At3g13560 Glucan endo-1,3-beta-glucosidase 4, Arabidopsis thaliana

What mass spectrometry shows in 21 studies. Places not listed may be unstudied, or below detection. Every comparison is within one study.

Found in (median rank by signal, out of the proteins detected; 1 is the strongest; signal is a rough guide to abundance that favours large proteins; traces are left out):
- seed; #1800 of 7800 (1 study)
- leaf epidermis; #1600 of 3700 (1 study)
- leaf epidermis (Arabidopsis thaliana with Fusarium graminearum); #1700 of 3600 (1 study)
- dry seed; #1600 of 2800 (1 study)
- leaf; #2000 of 3200 (2 studies)
- whole plant; #2500 of 4800 (4 studies, 1100 to 3200)
- seedling; #3200 of 5800 (7 studies, 2200 to 3700)

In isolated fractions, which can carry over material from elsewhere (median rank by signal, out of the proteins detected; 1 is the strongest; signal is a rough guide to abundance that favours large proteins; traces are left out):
- root, plasma membrane; #620 of 4800 (1 study)
- leaf, membranes; #360 of 1500 (1 study)
- leaf, apoplastic fluid; #370 of 1300 (1 study)
- seed, polysomes; #1300 of 5300 (1 study)

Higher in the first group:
- leaves of 28-day-old Arabidopsis thaliana plants | pNHP1 line vs wild type | 3.6× (n=3)
- leaves of 28-day-old Arabidopsis thaliana plants | pNHP2 line vs wild type | 4× (n=3)
- Arabidopsis thaliana plants | nitrogen starvation vs control with nitrogen, in atg5 knockout | 2.6× (n=4)
- Arabidopsis thaliana plants | nitrogen starvation vs control with nitrogen, in atg7 knockout | 5.5× (n=4)
- Arabidopsis thaliana plants | nitrogen starvation vs control with nitrogen, in atg8 nine-gene mutant | 1.9× (n=4)

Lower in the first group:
- seeds of Arabidopsis thaliana accession Col-0 | imbibed (48 h) vs freshly harvested seeds, polysomal fraction | 3.4× (n=3)